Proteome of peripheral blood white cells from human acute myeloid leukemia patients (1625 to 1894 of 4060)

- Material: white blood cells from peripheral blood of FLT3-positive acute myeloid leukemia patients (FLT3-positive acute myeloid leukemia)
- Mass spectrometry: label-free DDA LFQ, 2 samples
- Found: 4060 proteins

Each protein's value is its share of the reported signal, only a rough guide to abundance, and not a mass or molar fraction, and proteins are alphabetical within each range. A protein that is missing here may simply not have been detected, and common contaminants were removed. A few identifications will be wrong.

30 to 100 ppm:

| gene name | accession | protein |
| --- | --- | --- |
| ABHD16A | O95870 | Phosphatidylserine lipase ABHD16A |
| ABRACL | Q9P1F3 | Costars family protein ABRACL |
| ACADSB | P45954 | Short/branched chain specific acyl-CoA dehydrogenase, mitochondrial |
| ACBD3 | Q9H3P7 | Golgi resident protein GCP60 |
| ACOT13 | Q9NPJ3 | Acyl-coenzyme A thioesterase 13 |
| ACOT9 | Q9Y305 | Acyl-coenzyme A thioesterase 9, mitochondrial |
| ADD3 | Q9UEY8 | Gamma-adducin |
| ADPRS | Q9NX46 | ADP-ribosylhydrolase ARH3 |
| AGO1 | Q9UL18 | Protein argonaute-1 |
| AIMP2 | Q13155 | Aminoacyl tRNA synthase complex-interacting multifunctional protein 2 |
| AKT1 | P31749 | RAC-alpha serine/threonine-protein kinase |
| ALDH16A1 | Q8IZ83 | Aldehyde dehydrogenase family 16 member A1 |
| AP2A2 | O94973 | AP-2 complex subunit alpha-2 |
| AP3D1 | O14617 | AP-3 complex subunit delta-1 |
| ARF5 | P84085 | ADP-ribosylation factor 5 |
| ARF6 | P62330 | ADP-ribosylation factor 6 |
| ARFIP1 | P53367 | Arfaptin-1 |
| ARL6IP5 | O75915 | PRA1 family protein 3 |
| ARSA | P15289 | Arylsulfatase A |
| ATP1A3 | P13637 | Sodium/potassium-transporting ATPase subunit alpha-3 |
| ATP2B4 | P23634 | Plasma membrane calcium-transporting ATPase 4 |
| ATP5MF | P56134 | ATP synthase F(0) complex subunit f, mitochondrial |
| BCAS3 | Q9H6U6 | BCAS3 microtubule associated cell migration factor |
| BCS1L | Q9Y276 | Mitochondrial chaperone BCS1 |
| BDH1 | Q02338 | D-beta-hydroxybutyrate dehydrogenase, mitochondrial |
| BRD3 | Q15059 | Bromodomain-containing protein 3 |
| BROX | Q5VW32 | BRO1 domain-containing protein BROX |
| BSG | P35613 | Basigin |
| BUD31 | P41223 | Protein BUD31 homolog |
| BYSL | Q13895 | Bystin |
| BZW1 | Q7L1Q6 | eIF5-mimic protein 2 |
| CA2 | P00918 | Carbonic anhydrase 2 |
| CA5B | Q9Y2D0 | Carbonic anhydrase 5B, mitochondrial |
| CD47 | Q08722 | Leukocyte surface antigen CD47 |
| CD59 | P13987 | CD59 glycoprotein |
| CDC40 | O60508 | Pre-mRNA-processing factor 17 |
| CDK5 | Q00535 | Cyclin-dependent kinase 5 |
| CHID1 | Q9BWS9 | Chitinase domain-containing protein 1 |
| CHORDC1 | Q9UHD1 | Cysteine and histidine-rich domain-containing protein 1 |
| CIRBP | Q14011 | Cold-inducible RNA-binding protein |
| COA6 | Q5JTJ3 | Cytochrome c oxidase assembly factor 6 homolog |
| COLGALT1 | Q8NBJ5 | Procollagen galactosyltransferase 1 |
| COPS7B | Q9H9Q2 | COP9 signalosome complex subunit 7b |
| COPS8 | Q99627 | COP9 signalosome complex subunit 8 |
| CSTB | P04080 | Cystatin-B |
| CUL3 | Q13618 | Cullin-3 |
| CWF19L1 | Q69YN2 | CWF19-like protein 1 |
| DCTD | P32321 | Deoxycytidylate deaminase |
| DDX27 | Q96GQ7 | Probable ATP-dependent RNA helicase DDX27 |
| DDX39A | O00148 | ATP-dependent RNA helicase DDX39A |
| DEF6 | Q9H4E7 | Differentially expressed in FDCP 6 homolog |
| DENR | O43583 | Density-regulated protein |
| DIDO1 | Q9BTC0 | Death-inducer obliterator 1 |
| DNAJA3 | Q96EY1 | DnaJ homolog subfamily A member 3, mitochondrial |
| DNAJC13 | O75165 | DnaJ homolog subfamily C member 13 |
| DNAJC3 | Q13217 | DnaJ homolog subfamily C member 3 |
| DOCK11 | Q5JSL3 | Dedicator of cytokinesis protein 11 |
| DPYSL2 | Q16555 | Dihydropyrimidinase-related protein 2 |
| DR1 | Q01658 | Protein Dr1 |
| DUT | P33316 | Deoxyuridine 5'-triphosphate nucleotidohydrolase, mitochondrial |
| DYNLL2 | Q96FJ2 | Dynein light chain 2, cytoplasmic |
| EBNA1BP2 | Q99848 | Probable rRNA-processing protein EBP2 |
| EEF1E1 | O43324 | Eukaryotic translation elongation factor 1 epsilon-1 |
| EIF2A | Q9BY44 | Eukaryotic translation initiation factor 2A |
| EIF4B | P23588 | Eukaryotic translation initiation factor 4B |
| EPB41 | P11171 | Protein 4.1 |
| EPDR1 | Q9UM22 | Mammalian ependymin-related protein 1 |
| EPS15 | P42566 | Epidermal growth factor receptor substrate 15 |
| EPS15L1 | Q9UBC2 | Epidermal growth factor receptor substrate 15-like 1 |
| ERC1 | Q8IUD2 | ELKS/Rab6-interacting/CAST family member 1 |
| ETF1 | P62495 | Eukaryotic peptide chain release factor subunit 1 |
| ETFDH | Q16134 | Electron transfer flavoprotein-ubiquinone oxidoreductase, mitochondrial |
| EVL | Q9UI08 | Ena/VASP-like protein |
| EXOC4 | Q96A65 | Exocyst complex component 4 |
| EXOSC10 | Q01780 | Exosome complex component 10 |
| EXOSC7 | Q15024 | Exosome complex component RRP42 |
| FAF2 | Q96CS3 | FAS-associated factor 2 |
| FAM107B | Q9H098 | Protein FAM107B |
| FARSA | Q9Y285 | Phenylalanine--tRNA ligase alpha subunit |
| FHIT | P49789 | Bis(5'-adenosyl)-triphosphatase |
| FHL1 | Q13642 | Four and a half LIM domains protein 1 |
| GALNT1 | Q10472 | Polypeptide N-acetylgalactosaminyltransferase 1 |
| GALNT2 | Q10471 | Polypeptide N-acetylgalactosaminyltransferase 2 |
| GALNT7 | Q86SF2 | N-acetylgalactosaminyltransferase 7 |
| GFM1 | Q96RP9 | Elongation factor G, mitochondrial |
| GLRX5 | Q86SX6 | Glutaredoxin-related protein 5, mitochondrial |
| GM2A | P17900 | Ganglioside GM2 activator |
| GMPR2 | Q9P2T1 | GMP reductase 2 |
| GOLGA2 | Q08379 | Golgin subfamily A member 2 |
| GRPEL1 | Q9HAV7 | GrpE protein homolog 1, mitochondrial |
| GSTM2 | P28161 | Glutathione S-transferase Mu 2 |
| GTF3C1 | Q12789 | General transcription factor 3C polypeptide 1 |
| GTPBP4 | Q9BZE4 | GTP-binding protein 4 |
| H2AC21 | Q8IUE6 | Histone H2A type 2-B |
| HDDC3 | Q8N4P3 | Guanosine-3',5'-bis(diphosphate) 3'-pyrophosphohydrolase MESH1 |
| HDLBP | Q00341 | Vigilin |
| HEATR1 | Q9H583 | HEAT repeat-containing protein 1 |
| HEBP2 | Q9Y5Z4 | Heme-binding protein 2 |
| HSPBP1 | Q9NZL4 | Hsp70-binding protein 1 |
| IDE | P14735 | Insulin-degrading enzyme |
| IDUA | P35475 | Alpha-L-iduronidase |
| IGBP1 | P78318 | Immunoglobulin-binding protein 1 |
| IGHG1 | A0A087X1C7 | Ig gamma-1 chain C region |
| IKZF1 | Q13422 | DNA-binding protein Ikaros |
| ILKAP | Q9H0C8 | Integrin-linked kinase-associated serine/threonine phosphatase 2C |
| ISOC1 | Q96CN7 | Isochorismatase domain-containing protein 1 |
| ISYNA1 | Q9NPH2 | Inositol-3-phosphate synthase 1 |
| ITPR1 | Q14643 | Inositol 1,4,5-trisphosphate-gated calcium channel ITPR1 |
| KDM3B | Q7LBC6 | Lysine-specific demethylase 3B |
| KGD4 | P82909 | Alpha-ketoglutarate dehydrogenase component 4 |
| KIF2A | O00139 | Kinesin-like protein KIF2A |
| LARP1 | Q6PKG0 | La-related protein 1 |
| LAS1L | Q9Y4W2 | Ribosomal biogenesis protein LAS1L |
| LPXN | O60711 | Leupaxin |
| LSM6 | P62312 | U6 snRNA-associated Sm-like protein LSm6 |
| LXN | Q9BS40 | Latexin |
| LY75 | O60449 | Lymphocyte antigen 75 |
| LYPLAL1 | Q5VWZ2 | Lysophospholipase-like protein 1 |
| MAVS | Q7Z434 | Mitochondrial antiviral-signaling protein |
| MESD | Q14696 | LRP chaperone MESD |
| MFF | Q9GZY8 | Mitochondrial fission factor |
| MIA2 | Q96PC5 | Melanoma inhibitory activity protein 2 |
| MPC2 | O95563 | Mitochondrial pyruvate carrier 2 |
| MPP1 | Q00013 | 55 kDa erythrocyte membrane protein |
| MRPL45 | Q9BRJ2 | Large ribosomal subunit protein mL45 |
| MT-ATP8 | P03928 | ATP synthase F(0) complex subunit 8 |
| MTX1 | Q13505 | Metaxin-1 |
| MTX2 | O75431 | Metaxin-2 |
| NAA50 | Q9GZZ1 | N-alpha-acetyltransferase 50 |
| NARS2 | Q96I59 | Asparaginyl-tRNA synthetase |
| NBN | O60934 | Nibrin |
| NCOA5 | Q9HCD5 | Nuclear receptor coactivator 5 |
| NDUFA7 | O95182 | NADH dehydrogenase [ubiquinone] 1 alpha subcomplex subunit 7 |
| NDUFB10 | O96000 | NADH dehydrogenase [ubiquinone] 1 beta subcomplex subunit 10 |
| NEDD8 | Q15843 | Ubiquitin-like protein NEDD8 |
| NELFA | Q9H3P2 | Negative elongation factor A |
| NELFCD | Q8IXH7 | Negative elongation factor C/D |
| NFIX | Q14938 | Nuclear factor 1 X-type |
| NIT1 | Q86X76 | Deaminated glutathione amidase |
| NOL6 | Q9H6R4 | Nucleolar protein 6 |
| NOL9 | Q5SY16 | Polynucleotide 5'-hydroxyl-kinase NOL9 |
| NRDC | O43847 | Nardilysin |
| NT5C | Q8TCD5 | 5'(3')-deoxyribonucleotidase, cytosolic type |
| NUDCD1 | Q96RS6 | NudC domain-containing protein 1 |
| NUP35 | Q8NFH5 | Nucleoporin NUP35 |
| NUP37 | Q8NFH4 | Nucleoporin Nup37 |
| NUP58 | Q9BVL2 | Nucleoporin p58/p45 |
| NXF1 | Q9UBU9 | Nuclear RNA export factor 1 |
| OCIAD1 | Q9NX40 | OCIA domain-containing protein 1 |
| OXSR1 | O95747 | Serine/threonine-protein kinase OSR1 |
| PAK3 | O75914 | Serine/threonine-protein kinase PAK 3 |
| PBDC1 | Q9BVG4 | Protein PBDC1 |
| PBRM1 | Q86U86 | Protein polybromo-1 |
| PDAP1 | Q13442 | 28 kDa heat- and acid-stable phosphoprotein |
| PDE12 | Q6L8Q7 | 2',5'-phosphodiesterase 12 |
| PDXK | O00764 | Pyridoxal kinase |
| PEPD | P12955 | Xaa-Pro dipeptidase |
| PHF6 | Q8IWS0 | PHD finger protein 6 |
| PIN4 | Q9Y237 | Peptidyl-prolyl cis-trans isomerase NIMA-interacting 4 |
| PLAA | Q9Y263 | Phospholipase A-2-activating protein |
| PLBD2 | Q8NHP8 | Putative phospholipase B-like 2 |
| PLGRKT | Q9HBL7 | Plasminogen receptor (KT) |
| PNPO | Q9NVS9 | Pyridoxine-5'-phosphate oxidase |
| POLD1 | P28340 | DNA polymerase delta catalytic subunit |
| POLR3B | Q9NW08 | DNA-directed RNA polymerase III subunit RPC2 |
| PPID | Q08752 | Peptidyl-prolyl cis-trans isomerase D |
| PPIH | O43447 | Peptidyl-prolyl cis-trans isomerase H |
| PPM1F | P49593 | Protein phosphatase 1F |
| PPP1R14B | Q96C90 | Protein phosphatase 1 regulatory subunit 14B |
| PPP1R18 | Q6NYC8 | Phostensin |
| PPP6C | O00743 | Serine/threonine-protein phosphatase 6 catalytic subunit |
| PPP6R1 | Q9UPN7 | Serine/threonine-protein phosphatase 6 regulatory subunit 1 |
| PRPF3 | O43395 | U4/U6 small nuclear ribonucleoprotein Prp3 |
| PRPF31 | Q8WWY3 | U4/U6 small nuclear ribonucleoprotein Prp31 |
| PRRC2C | Q9Y520 | Protein PRRC2C |
| PSMB5 | P28074 | Proteasome subunit beta type-5 |
| PSMB7 | Q99436 | Proteasome subunit beta type-7 |
| PSMD9 | O00233 | 26S proteasome non-ATPase regulatory subunit 9 |
| PTGS1 | P23219 | Prostaglandin G/H synthase 1 |
| PTPN1 | P18031 | Tyrosine-protein phosphatase non-receptor type 1 |
| RAB27A | P51159 | Ras-related protein Rab-27A |
| RAB4B | P61018 | Ras-related protein Rab-4B |
| RASSF2 | P50749 | Ras association domain-containing protein 2 |
| RBBP9 | O75884 | Serine hydrolase RBBP9 |
| RBM26 | Q5T8P6 | RNA-binding protein 26 |
| RDH14 | Q9HBH5 | Retinol dehydrogenase 14 |
| RING1 | Q06587 | E3 ubiquitin-protein ligase RING1 |
| RNASEH2B | A0A087WXR7 | Ribonuclease H2 subunit B |
| RNMT | O43148 | mRNA cap guanine-N(7) methyltransferase |
| RPE/RPEL1 | Q96AT9 | Ribulose-phosphate 3-epimerase |
| RPIA | P49247 | Ribose-5-phosphate isomerase |
| RPL34 | P49207 | Large ribosomal subunit protein eL34 |
| RPS15 | P62841 | Small ribosomal subunit protein uS19 |
| RPS27L | Q71UM5 | Ribosomal protein eS27-like |
| RRAGA/RRAGB | Q7L523 | Ras-related GTP-binding protein A |
| RRP1 | P56182 | Ribosomal RNA processing protein 1 homolog A |
| SAR1A | Q9NR31 | Small COPII coat GTPase SAR1A |
| SART1 | O43290 | U4/U6.U5 tri-snRNP-associated protein 1 |
| SCAMP1 | O15126 | Secretory carrier-associated membrane protein 1 |
| SCARB2 | Q14108 | Lysosome membrane protein 2 |
| SCLY | Q96I15 | Selenocysteine lyase |
| SCYL2 | Q6P3W7 | SCY1-like protein 2 |
| SEC24B | O95487 | Protein transport protein Sec24B |
| SEC24D | O94855 | Protein transport protein Sec24D |
| SEC63 | Q9UGP8 | Translocation protein SEC63 homolog |
| SELENOF | O60613 | Selenoprotein F |
| SELENOH | Q8IZQ5 | Selenoprotein H |
| SIN3A | Q96ST3 | Paired amphipathic helix protein Sin3a |
| SLC25A13 | Q9UJS0 | Electrogenic aspartate/glutamate antiporter SLC25A13, mitochondrial |
| SLC25A24 | Q6NUK1 | Mitochondrial adenyl nucleotide antiporter SLC25A24 |
| SMAP2 | Q8WU79 | Stromal membrane-associated protein 2 |
| SMARCA4 | P51532 | SWI/SNF-related matrix-associated actin-dependent regulator of chromatin subfamily A member 4 |
| SMIM24 | O75264 | Small integral membrane protein 24 |
| SMS | P52788 | Spermine synthase |
| SQSTM1 | Q13501 | Sequestosome-1 |
| SRPRA | P08240 | Signal recognition particle receptor subunit alpha |
| SSR4 | P51571 | Translocon-associated protein subunit delta |
| STIM1 | Q13586 | Stromal interaction molecule 1 |
| STRN3 | Q13033 | Striatin-3 |
| STXBP5 | Q5T5C0 | Syntaxin-binding protein 5 |
| SULT1A1/SULT1A2 | P50225 | Sulfotransferase 1A1 |
| SUMO1 | P63165 | Small ubiquitin-related modifier 1 |
| SVIL | O95425 | Supervillin |
| SYNE3 | Q6ZMZ3 | Nesprin-3 |
| TBC1D15 | Q8TC07 | TBC1 domain family member 15 |
| TBC1D5 | Q92609 | TBC1 domain family member 5 |
| TBL1XR1 | Q9BZK7 | F-box-like/WD repeat-containing protein TBL1XR1 |
| TF | P02787 | Serotransferrin |
| THOC1 | Q96FV9 | THO complex subunit 1 |
| THOC3 | Q96J01 | THO complex subunit 3 |
| THOC5 | Q13769 | THO complex subunit 5 |
| TIMM44 | O43615 | Mitochondrial import inner membrane translocase subunit TIM44 |
| TIPRL | O75663 | TIP41-like protein |
| TLE3 | Q04726 | Transducin-like enhancer protein 3 |
| TMA16 | Q96EY4 | Translation machinery-associated protein 16 |
| TMEM33 | P57088 | Transmembrane protein 33 |
| TMX4 | Q9H1E5 | Thioredoxin-related transmembrane protein 4 |
| TPM1 | P09493 | Tropomyosin alpha-1 chain |
| TPRKB | Q9Y3C4 | EKC/KEOPS complex subunit TPRKB |
| TRIM33 | Q9UPN9 | E3 ubiquitin-protein ligase TRIM33 |
| TRMT1L | Q7Z2T5 | tRNA (guanine(27)-N(2))-dimethyltransferase |
| TRRAP | Q9Y4A5 | Transformation/transcription domain-associated protein |
| TXNRD2 | Q9NNW7 | Thioredoxin reductase 2, mitochondrial |
| UBA7 | P41226 | Ubiquitin-like modifier-activating enzyme 7 |
| UBE2M | P61081 | NEDD8-conjugating enzyme Ubc12 |
| UBE2V2 | Q15819 | Ubiquitin-conjugating enzyme E2 variant 2 |
| UBR5 | O95071 | E3 ubiquitin-protein ligase UBR5 |
| UQCRQ | O14949 | Cytochrome b-c1 complex subunit 8 |
| USP10 | Q14694 | Ubiquitin carboxyl-terminal hydrolase 10 |
| USP15 | Q9Y4E8 | Ubiquitin carboxyl-terminal hydrolase 15 |
| USP48 | Q86UV5 | Ubiquitin carboxyl-terminal hydrolase 48 |
| VAMP2 | P63027 | Vesicle-associated membrane protein 2 |
| VIRMA | Q69YN4 | Protein virilizer homolog |
| VPS11 | Q9H270 | Vacuolar protein sorting-associated protein 11 homolog |
| VPS28 | Q9UK41 | Vacuolar protein sorting-associated protein 28 homolog |
| VTA1 | Q9NP79 | Vacuolar protein sorting-associated protein VTA1 homolog |
| WAPL | Q7Z5K2 | Wings apart-like protein homolog |
| WASHC2C | Q9Y4E1 | WASH complex subunit 2C |
| WBP11 | Q9Y2W2 | WW domain-binding protein 11 |
| WDR36 | Q8NI36 | WD repeat-containing protein 36 |
| WIPF1 | O43516 | WAS/WASL-interacting protein family member 1 |
| XAB2 | Q9HCS7 | Pre-mRNA-splicing factor SYF1 |
| YTHDF2 | Q9Y5A9 | YTH domain-containing family protein 2 |
| ZC3H11A | O75152 | Zinc finger CCCH domain-containing protein 11A |
| ZC3H14 | Q6PJT7 | Zinc finger CCCH domain-containing protein 14 |
| ZC3H18 | Q86VM9 | Zinc finger CCCH domain-containing protein 18 |
| ZFPL1 | O95159 | Zinc finger protein-like 1 |
| ZMPSTE24 | O75844 | CAAX prenyl protease 1 homolog |
| ZNF185 | O15231 | Zinc finger protein 185 |
| ZNF638 | Q14966 | Zinc finger protein 638 |